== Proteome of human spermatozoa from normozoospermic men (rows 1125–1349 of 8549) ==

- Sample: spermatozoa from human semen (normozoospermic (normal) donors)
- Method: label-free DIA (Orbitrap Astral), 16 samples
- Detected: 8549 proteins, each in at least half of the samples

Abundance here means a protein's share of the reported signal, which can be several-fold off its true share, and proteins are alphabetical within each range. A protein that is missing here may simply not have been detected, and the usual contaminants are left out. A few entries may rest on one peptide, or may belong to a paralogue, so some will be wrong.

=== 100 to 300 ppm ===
- AACS
- AASDHPPT
- ABCB7
- ABCF1
- ACAT2
- ACO1
- ACTL10
- ACTN4
- ADAM30
- AGPAT3
- AHSG
- AKR7A2
- ALDH7A1
- ALDOC
- ALMS1
- ANKRD28
- APH1B
- APOE
- ARCN1
- ARMC3
- ATG3
- ATP5PF
- ATP6V1H
- BCAP31
- BPNT1
- C10orf62
- CAMKK2
- CAPN1
- CAPNS1
- CAPNS2
- CCDC27
- CCDC39
- CCDC90B
- CD38
- CDC37
- CFAP43
- CFAP47
- CFAP54
- CFAP65
- CFAP77
- CHMP4B
- CIMAP1B
- CLPTM1
- CNP
- CNRIP1
- COPS3
- COPS5
- COPS6
- CPNE3
- CSNK1A1
- CT47A1
- CXCL16
- CYP2J2
- CZIB
- DCTN3
- DDX39A
- DEFA1
- DNAH1
- DNAI3
- DNAI7
- DNAJC3
- DPM1
- ECPAS
- EFCAB10
- EIF2B2
- EIF2B5
- EIF3F
- EIF3I
- EIF4A2
- EIF4G1
- EIF5B
- ELOVL5
- ERLEC1
- ERO1A
- EXOC3
- FBLN2
- FBXW9
- FKBP11
- FTH1
- GAPVD1
- GART
- GFER
- GLO1
- GNL1
- GSN
- HGD
- HIBCH
- HINT3
- HKDC1
- HSD17B4
- HSDL1
- HSDL2
- HSP90AB4P
- HSPA4
- HSPBP1
- HSPH1
- HTRA1
- IER3IP1
- KPNA6
- LAMA5
- LAMP2
- LANCL2
- LEFTY1
- LETMD1
- LGALS3BP
- LIPT2
- LMNB2
- LONP1
- LPCAT3
- LPP
- LRRC59
- LRRIQ4
- LYZL2
- MAT2A
- MDH1B
- MNS1
- MROH7
- MSMB
- MT-CO3
- MT-CYB
- MT-ND2
- MTX2
- MXRA5
- MYDGF
- MYO6
- NAA15
- NAP1L1
- NDRG1
- NDUFA5
- NDUFB2
- NDUFB7
- NDUFS3
- NDUFV1
- NIPSNAP2
- NOTCH1
- NUDC
- NUP62
- NUTF2
- ODAD1
- ODAD3
- OPA1
- ORM1
- PAFAH1B1
- PATE2
- PFKFB2
- PGLS
- PGM3
- PITHD1
- PLA1A
- PLBD2
- PLCH1
- PLIN3
- PPA1
- PPP2CB
- PPP3CC
- PPP6R1
- PPP6R3
- PRDX3
- PRKACG
- PRKCD
- PRKRA
- PRPS2
- PRPSAP1
- PRR30
- PSAT1
- PSMA2
- PSMD4
- PSMF1
- PTGES
- PTGR2
- PYCR3
- RAB27B
- RAB6D
- RDH11
- RIC8A
- RPL13A
- RPL17
- RPL18A
- RPL29
- RPL3
- RPL35A
- RPL7A
- RPS23
- RPS27L
- RPS7
- SDF2L1
- SDR39U1
- SEC61B
- SHMT1
- SLC25A17
- SMOC1
- SNX9
- SPAG8
- SPATA20
- SPEF2
- SPEM1
- SPEM3
- STAT3
- STAT5A
- STYXL1
- SUN3
- SYNE1
- TEX50
- THNSL1
- TM9SF1
- TMED2
- TMEFF2
- TMEM11
- TMEM167A
- TMEM53
- TMT1A
- TOMM22
- TP53I11
- TPM3
- TPTE
- TRAPPC3
- TRIP13
- TTC12
- TTC29
- TXN
- TXNDC17
- UAP1
- UBE2M
- VPS26A
- VTN